Homo sapiens ITGA6 Integrin alpha-6 [P23229] (entries 1 to 251 of 1007)

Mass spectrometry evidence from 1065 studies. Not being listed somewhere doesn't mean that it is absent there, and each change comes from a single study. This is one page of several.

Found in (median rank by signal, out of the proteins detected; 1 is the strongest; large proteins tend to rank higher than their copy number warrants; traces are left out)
HBLAK cells  #50 of 2400 (1 study)
VM-Cub-1 cells  #51 of 2400 (1 study)
N/TERT-1 keratinocytes  #98 of 6900 (1 study)
enteroids  #110 of 6300 (1 study)
SNU-C5 cells (Homo sapiens with Escherichia coli)  #130 of 9100 (1 study)
SNU-C5 cells  #130 of 8000 (1 study)
RT-112 cells  #110 of 2600 (1 study)
blood platelets  #110 of 2600 (4 studies, 90 to 240)
LS180 cells  #240 of 11000 (1 study)
platelets  #130 of 3100 (7 studies, 85 to 300)
nasal mucosa  #160 of 4000 (1 study)
retinal pigment epithelium  #220 of 7100 (1 study)
cerebral thrombus  #61 of 530 (1 study)
HBEC3-KT cells  #190 of 4600 (1 study)
GP2d cells  #220 of 6200 (1 study)
skin dermal-epidermal junction  #86 of 920 (1 study)
placental villi  #170 of 3200 (1 study)
placental villi (Homo sapiens with Zika virus)  #170 of 3200 (1 study)
amnion  #140 of 2100 (1 study)
iris  #160 of 2800 (1 study)
NCI-H1568 cells  #260 of 7200 (1 study)
cultured breast cell line  #260 of 6900 (1 study)
SCC61 cells  #180 of 3300 (1 study)
urothelial tumor cells  #190 of 3700 (1 study)
craniopharyngioma  #200 of 3600 (1 study)
transplanted colon organoids  #230 of 4700 (1 study)
colon organoids  #200 of 3300 (3 studies, 110 to 880)
placenta barrier model  #300 of 7000 (1 study)
HaCaT cells (Homo sapiens with Human alphaherpesvirus 1)  #270 of 5800 (1 study)
HGEK-16 gingival keratinocytes (Homo sapiens with Aggregatibacter aphrophilus)  #220 of 3300 (1 study)
SW1990 cells  #320 of 7000 (1 study)
SU.86.86 cells  #340 of 7900 (1 study)
epidermal keratinocytes  #210 of 2900 (3 studies, 180 to 940)
HGEK-16 gingival keratinocytes (Homo sapiens with Aggregatibacter aphrophilus with Aggregatibacter actinomycetemcomitans)  #220 of 3300 (1 study)
HGEK-16 gingival keratinocytes  #220 of 3100 (1 study)
HGEK-16 gingival keratinocytes (Homo sapiens with Aggregatibacter actinomycetemcomitans)  #240 of 3300 (1 study)
jejunal enteroids  #340 of 6700 (1 study)
colorectal cancer organoids  #280 of 4600 (4 studies, 240 to 470)
bronchial epithelial cells  #260 of 3700 (3 studies, 240 to 320)
SCaBER cells  #310 of 5400 (1 study)
NUGC-4 cells  #210 of 2300 (1 study)
KYSE-270 cells  #390 of 8300 (1 study)
LM2 cells  #370 of 7400 (1 study)
MDA-MB-435 cells  #200 of 2000 (1 study)
intestinal epithelial cell monolayers  #340 of 5500 (1 study)
SCC-25 cells  #260 of 3300 (1 study)
BeWo b30 cells  #290 of 4000 (1 study)
HPDE cells  #240 of 2500 (1 study)
temporal artery  #310 of 4200 (1 study)
Hs 766T cells  #240 of 2400 (2 studies, 220 to 260)
tumor  #390 of 6200 (1 study)
DKFZ-BT40 cells  #370 of 5600 (1 study)
KM12C cells  #410 of 6800 (1 study)
HSC-6 cells  #280 of 3200 (1 study)
OKF6/TERT1 cells  #330 of 4100 (1 study)
bile duct  #360 of 4600 (1 study)
peripheral blood mononuclear cells  #420 of 6300 (3 studies, 95 to 650)
urothelial tumoroids  #330 of 3800 (1 study)
MDA-MB-231-LM2 cells  #410 of 5600 (1 study)
iPSC-derived retinal pigment epithelium  #480 of 7600 (1 study)
occipital artery  #360 of 4200 (1 study)
MKN45 cells  #280 of 2400 (1 study)
cancer cell lines  #460 of 6600 (1 study)
trigeminal ganglion  #270 of 2300 (1 study)
sural nerve  #180 of 920 (1 study)
kidney tubules  #410 of 5000 (1 study)
bronchial epithelial cells (Homo sapiens with Severe acute respiratory syndrome coronavirus 2)  #420 of 5400 (1 study)
SUIT-2.028 cells  #240 of 1700 (1 study)
stem cell-derived cerebral organoids  #450 of 5600 (1 study)
bronchial epithelial cells (Homo sapiens with Severe acute respiratory syndrome-related coronavirus)  #450 of 5400 (1 study)
KM12SM cells  #510 of 6700 (1 study)
colon goblet cells  #510 of 6800 (1 study)
MCF10A cells  #430 of 4500 (10 studies, middle half 360 to 600)
pancreatic cancer cell lines  #390 of 3500 (1 study)
gastric cancer cell lines  #590 of 7500 (1 study)
T24 cells  #510 of 5700 (3 studies, 460 to 1200)
vestibular schwannoma  #160 of 530 (1 study)
1BR3-hTERT cells  #600 of 7400 (1 study)
colorectal adenoma  #500 of 5200 (2 studies)
NCM460 cells  #260 of 1300 (1 study)
urothelial cells  #600 of 7500 (1 study)
EGI-1 cells  #530 of 5800 (1 study)
LS1034 cells  #620 of 7900 (1 study)
LS174T cells  #490 of 4700 (2 studies, 460 to 510)
BxPC-3 cells  #410 of 3300 (3 studies)
SK-OV-3 cells  #460 of 3900 (5 studies, 310 to 2500)
breast lobules  #220 of 900 (1 study)
KM12L4a cells  #560 of 5600 (1 study)
breast cell lines  #360 of 2300 (1 study)
AGS cells  #550 of 5300 (3 studies, 340 to 820)
BT40 cells  #520 of 4600 (1 study)
HFE145 cells  #380 of 2400 (1 study)
urothelial cells (Homo sapiens with BK polyomavirus)  #680 of 7500 (1 study)
HaCaT cells  #390 of 2500 (9 studies, middle half 270 to 660)
endothelial cells  #410 of 2700 (2 studies, 370 to 440)
KM12 cells  #590 of 5500 (2 studies, 580 to 600)
granulosa cells  #510 of 4000 (4 studies, 250 to 1000)
dermis  #390 of 2300 (3 studies, 330 to 910)
mural thrombus  #350 of 1700 (1 study)
CFPAC-1 cells  #400 of 2200 (2 studies, 340 to 460)
epidermis of skin equivalent  #530 of 3700 (1 study)
HPAF-II cells  #450 of 2700 (3 studies, 380 to 620)
trophoblast stem cells  #630 of 5200 (2 studies, 190 to 1100)
kidney endothelial cells  #810 of 8500 (1 study)
HT-29 cells  #750 of 7100 (6 studies, 220 to 1600)
JSQ-3 cells  #510 of 3300 (1 study)
1321N1 cells  #930 of 11000 (1 study)
Huh7 cells (Homo sapiens with SARS coronavirus)  #740 of 6500 (1 study)
lung endothelial cells  #850 of 8500 (1 study)
SQ20B cells  #520 of 3200 (1 study)
PC-3 cells  #700 of 5800 (8 studies, middle half 510 to 960)
femoral artery  #560 of 3600 (1 study)
bladder cancer cell lines  #650 of 4900 (1 study)
SW1463 cells  #870 of 8600 (1 study)
peripheral nerve  #200 of 450 (1 study)
epidermis  #400 of 1900 (5 studies, 190 to 1200)
NCI-H292 cells  #430 of 2000 (1 study)
intestinal organoid monolayers (Homo sapiens with microbial community)  #760 of 6300 (1 study)
patient-derived tumoroids  #790 of 6600 (1 study)
GSC456 glioblastoma stem cells  #820 of 7000 (1 study)
kidney tubulointerstitium  #820 of 6800 (1 study)
SW480 and SW620 cells  #600 of 3700 (1 study)
A549-ACE2 cells (Homo sapiens with Severe acute respiratory syndrome-related coronavirus)  #760 of 5700 (1 study)
pancreatic ductal adenocarcinoma cells  #380 of 1400 (1 study)
organotypic epidermis  #830 of 6700 (1 study)
luminal progenitor cells  #770 of 5800 (1 study)
midbrain organoids  #810 of 6300 (1 study)
thrombus  #430 of 1800 (2 studies, 110 to 750)
oral squamous cell carcinoma  #700 of 4600 (1 study)
colon  #690 of 4400 (7 studies, 340 to 1400)
MFM223 and MDA-MB-231 cells  #870 of 6900 (1 study)
HCCLM3 cells  #800 of 5800 (1 study)
Calu-3 cells (Homo sapiens with Severe acute respiratory syndrome coronavirus 2)  #900 of 7400 (4 studies, 480 to 1600)
embryonic stem cells  #910 of 7100 (6 studies, 430 to 3000)
T-ALL cells  #940 of 7500 (1 study)
limbal epithelial stem cells  #700 of 4100 (1 study)
dermal lymphatic endothelial cells  #740 of 4600 (1 study)
thoracic aorta  #900 of 6800 (1 study)
right atrial appendage  #700 of 3900 (1 study)
SCC13 cells  #730 of 4400 (1 study)
skin tumor  #910 of 6500 (1 study)
pancreatic tumor epithelium  #640 of 3200 (1 study)
prostate  #770 of 4700 (2 studies, 510 to 1000)
Calu-3 cells  #970 of 7400 (2 studies, 390 to 1600)
chorionic villi  #380 of 1100 (2 studies, 220 to 540)
internal thoracic artery endothelial cells  #620 of 3000 (1 study)
brain microvascular endothelial cells  #800 of 4900 (5 studies, 580 to 880)
HUVEC-CS cells  #880 of 5900 (1 study)
kidney cortex  #780 of 4600 (2 studies, 660 to 900)
exocrine pancreas parenchyma  #880 of 5900 (1 study)
SW48 cells  #670 of 3400 (1 study)
colon mucosa  #700 of 3700 (4 studies, 470 to 920)
OE19 cells  #660 of 3200 (1 study)
foreskin fibroblasts  #990 of 7200 (1 study)
dermal microvascular endothelial cells  #960 of 6700 (2 studies, 810 to 1100)
A431 cells  #920 of 6200 (4 studies, 350 to 1100)
bone marrow stromal stem cells  #720 of 3700 (1 study)
olfactory mucosa  #680 of 3300 (1 study)
SKOV3-IP1 cells  #940 of 6300 (1 study)
gingival epithelial cells  #400 of 1100 (1 study)
cardiac endothelial cells  #1100 of 8400 (1 study)
metastatic pancreatic ductal adenocarcinoma tumor  #1000 of 7000 (1 study)
A549 cells (Homo sapiens with Simian adenovirus Y25 with Severe acute respiratory syndrome coronavirus 2)  #970 of 6400 (1 study)
SW620 cells  #990 of 6500 (5 studies, 660 to 1600)
breast  #620 of 2600 (5 studies, 390 to 1400)
SUIT-2 cells  #590 of 2300 (2 studies, 540 to 630)
NB1 cells  #1100 of 8300 (2 studies, 330 to 1900)
diffuse intrinsic pontine glioma cells  #770 of 3800 (1 study)
N/TERT keratinocytes  #860 of 4700 (1 study)
brain endothelial cells  #1200 of 8500 (1 study)
MelJuSo cells  #890 of 5000 (2 studies, 880 to 900)
liver sinusoidal endothelial cells  #1000 of 6800 (1 study)
heart left ventricle  #1000 of 6800 (2 studies, 870 to 1200)
HPAC cells  #620 of 2400 (3 studies, 600 to 700)
SK-MEL-239 cells  #880 of 4700 (1 study)
H1299 cells  #1100 of 7300 (3 studies, 560 to 1300)
A549-ACE2 cells  #1000 of 6000 (2 studies, 730 to 1300)
HFF-1 cells (Homo sapiens with Monkeypox virus)  #720 of 3000 (1 study)
SW480 cells  #1100 of 6700 (8 studies, middle half 810 to 1700)
pancreatic ductal adenocarcinoma xenograft (Homo sapiens with Mus musculus)  #690 of 2800 (1 study)
VL-17A cells  #1000 of 6100 (1 study)
kidney  #740 of 3200 (7 studies, 430 to 1300)
Patu-T cells  #690 of 2800 (1 study)
skin organoid epidermis  #1100 of 7100 (1 study)
ACH-3P cells  #680 of 2600 (1 study)
NUGC cells  #630 of 2200 (1 study)
aortic endothelial cells  #1000 of 6100 (2 studies, 590 to 1500)
A431/CCKBR cells  #800 of 3500 (1 study)
endothelial colony forming cells  #1300 of 8300 (1 study)
umbilical vein endothelial cells  #1100 of 5900 (3 studies, 550 to 1500)
colorectal tumor  #880 of 4000 (5 studies, 710 to 1700)
ARPE-19 cells  #1100 of 6600 (2 studies, 260 to 2000)
Mast97 cells  #1300 of 8700 (1 study)
blood  #820 of 3400 (1 study)
ovarian carcinoma  #940 of 4400 (1 study)
A549-ACE2 cells (Homo sapiens with Severe acute respiratory syndrome coronavirus 2)  #1100 of 6000 (2 studies, 790 to 1400)
SNU-423 cells  #1100 of 6600 (1 study)
MDA-MB-231 cells  #940 of 4300 (36 studies, middle half 480 to 1300)
Huh7 cells  #1200 of 7200 (11 studies, middle half 860 to 1500)
LPS141 cells  #1200 of 6600 (1 study)
DU145 cells  #1100 of 6200 (2 studies, 970 to 1300)
keratinocytes  #930 of 4100 (6 studies, 71 to 1300)
liver metastasis  #1200 of 7000 (1 study)
Capan-2 cells  #720 of 2400 (3 studies, 320 to 800)
synovial membrane  #1200 of 7000 (1 study)
ileum  #880 of 3500 (1 study)
Ishikawa cells  #1100 of 5400 (2 studies, 420 to 1800)
H292 cells  #620 of 1700 (1 study)
Huh7 cells (Homo sapiens with Severe acute respiratory syndrome coronavirus 2)  #1200 of 5900 (2 studies, 920 to 1400)
hTERT RPE-1 cells  #1300 of 7100 (3 studies, 930 to 3700)
prostate cancer cells  #1000 of 4500 (4 studies, 920 to 4100)
AsPC-1 cells  #980 of 4000 (3 studies, 970 to 1500)
SK-MEL-28 cells  #1300 of 7000 (2 studies, 1100 to 1500)
LN-229 cells  #830 of 2900 (1 study)
olfactory neuroepithelial cells  #840 of 2900 (1 study)
HT-1080 cells  #1100 of 5000 (5 studies, 340 to 2200)
K029A cells  #1300 of 6600 (1 study)
NCI-H23 cells  #1200 of 5400 (2 studies, 790 to 1500)
EBC-1 cells  #1100 of 5000 (2 studies, 470 to 1800)
KG-1 cells  #1200 of 6000 (1 study)
head and neck squamous cell carcinoma tumor  #1500 of 9200 (1 study)
ME-1 cells  #1200 of 5800 (1 study)
proximal colon  #630 of 1600 (1 study)
EA.hy926 cells  #1400 of 7900 (2 studies, 1100 to 1700)
pancreatic tumor  #1200 of 5100 (4 studies, 980 to 1300)
Huh7 cells (Homo sapiens with MERS coronavirus)  #1300 of 6900 (1 study)
alveolar type 2 epithelial cells  #830 of 2600 (1 study)
distal colon  #650 of 1600 (1 study)
skin  #920 of 3200 (10 studies, middle half 780 to 1000)
subcutaneous adipose tissue  #1000 of 3900 (3 studies, 720 to 1300)
HCC1937 cells  #1000 of 4100 (1 study)
low-grade serous ovarian carcinoma cell lines  #1200 of 5500 (1 study)
HCT116 cells  #1200 of 5600 (30 studies, middle half 880 to 1600)
HSMM-C3 cells  #1100 of 4100 (1 study)
glioblastoma stem cells  #900 of 2900 (2 studies, 630 to 1200)
CuFi-5 cells  #1000 of 3700 (1 study)
pancreas  #990 of 3600 (6 studies, 650 to 1400)
interventricular septum  #1200 of 5400 (1 study)
jejunal enterocytes  #1300 of 6200 (1 study)
TEX cells  #1400 of 6800 (1 study)
induced pluripotent stem cells  #1400 of 7200 (19 studies, middle half 960 to 1700)
maternal-fetal contact region  #590 of 1200 (1 study)
renal proximal tubular epithelial cells (Homo sapiens with BK polyomavirus)  #1500 of 7500 (1 study)
cultured cancer cells  #1500 of 8300 (1 study)
Hep3B2.1-7 cells  #1400 of 6600 (1 study)
MD55A3 cells  #1500 of 7700 (1 study)
BLM cells  #1500 of 7700 (1 study)
PEO1 cells  #1400 of 6300 (1 study)
CD4+CCR6+ T cells  #1200 of 5000 (1 study)
exocrine pancreas  #1300 of 5800 (2 studies, 1300 to 1400)
esophagus  #1000 of 3400 (5 studies, 510 to 1700)